# BACE1 proximity partners by BioID in mouse HT-22 hippocampal cells after 24 h biotin labelling

BACE1 is the β-secretase that makes the first cut in amyloid precursor protein on the way to amyloid-β, and it travels between the plasma membrane, endosomes and the Golgi. Undifferentiated mouse HT-22 hippocampal cells were transiently transfected with BACE1 fused to the promiscuous biotin ligase BirA(R118A), which tags proteins within a few nanometres of the bait. The cells were given biotin for 24 hours, and biotinylated proteins were captured on streptavidin. The comparison is with sham-transfected cells given biotin for 48 hours.

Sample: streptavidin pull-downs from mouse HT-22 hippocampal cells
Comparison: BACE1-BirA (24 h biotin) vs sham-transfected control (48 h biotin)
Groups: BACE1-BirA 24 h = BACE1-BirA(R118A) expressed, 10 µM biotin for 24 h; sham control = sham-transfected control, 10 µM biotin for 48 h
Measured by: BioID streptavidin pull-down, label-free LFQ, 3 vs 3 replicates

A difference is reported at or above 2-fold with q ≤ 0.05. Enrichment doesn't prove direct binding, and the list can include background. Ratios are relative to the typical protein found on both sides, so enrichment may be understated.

Of 708 proteins compared, 33 were enriched.

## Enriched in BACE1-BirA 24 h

| gene name | description | factor | consistent replicates |
| --- | --- | --- | --- |
| Ahnak | AHNAK nucleoprotein (desmoyokin) | 1200x | 3/3 |

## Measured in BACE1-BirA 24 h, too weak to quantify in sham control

| gene | protein | replicates detected |
| --- | --- | --- |
| Pgrmc2 | Membrane-associated progesterone receptor component 2 | 3/3 |
| Ahnak2 | AHNAK nucleoprotein 2 | 3/3 |
| Ykt6 | Synaptobrevin homolog YKT6 | 3/3 |
| Cav1 | Caveolin-1 | 3/3 |
| Afdn | Afadin | 3/3 |
| Septin11 | Septin-11 | 3/3 |
| Steap3 | Metalloreductase STEAP3 | 3/3 |
| Dlg1 | Disks large homolog 1 | 3/3 |
| Epha2 | Ephrin type-A receptor 2 | 3/3 |
| Ano6 | Anoctamin-6 | 3/3 |
| Septin9 | Septin-9 | 3/3 |
| Gja1 | Gap junction alpha-1 protein | 3/3 |
| Septin7 | Septin-7 | 3/3 |
| Vamp3 | Vesicle-associated membrane protein 3 | 3/3 |
| Slc1a5 | Neutral amino acid transporter B(0) | 3/3 |
| Vangl1 | Vang-like protein 1 | 3/3 |
| Ifitm3 | Interferon-induced transmembrane protein 3 | 3/3 |
| Ddr2 | Discoidin domain-containing receptor 2 | 3/3 |
| Rrbp1 | Ribosome-binding protein 1 | 3/3 |
| Fermt2 | Fermitin family homolog 2 | 3/3 |
| Snap23 | Synaptosomal-associated protein 23 | 3/3 |
| Zdhhc20 | Palmitoyltransferase ZDHHC20 | 3/3 |
| Kpnb1 | Importin subunit beta-1 | 3/3 |
| Tmem59 | Transmembrane protein 59 | 3/3 |
| Gnai2 | Guanine nucleotide-binding protein G(i) subunit alpha-2 | 3/3 |
| Slc20a2 | Sodium-dependent phosphate transporter 2 | 3/3 |
| Ptprf | Receptor-type tyrosine-protein phosphatase F | 3/3 |
| Ralgapb | Ral GTPase-activating protein subunit beta | 3/3 |
| Atp2b1 | Plasma membrane calcium-transporting ATPase 1 | 3/3 |
| Rpl5 | Large ribosomal subunit protein uL18 | 3/3 |
| Kidins220 | Kinase D-interacting substrate 220 | 3/3 |
| Kars1 | Lysine--tRNA ligase | 3/3 |

The enriched proteins are mostly membrane and vesicle-trafficking proteins: the SNAREs YKT6 and SNAP23, caveolin-1, connexin-43 (Gja1), EphA2, anoctamin-6 and septins 9 and 11. These fit BACE1's route through the plasma membrane and endosomes. BioID reports proximity, not direct binding, and the overexpressed fusion protein may not be distributed exactly like native BACE1.